Title: LOC100814490 (RRM domain-containing protein) in Glycine max

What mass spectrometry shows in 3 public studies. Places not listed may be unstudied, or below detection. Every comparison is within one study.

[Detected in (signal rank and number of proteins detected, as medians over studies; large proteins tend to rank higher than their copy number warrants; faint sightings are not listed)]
- leaf — #1100 of 7200 (1 study)
- radicle — #1200 of 3100 (1 study)
- root — #1800 of 5500 (1 study)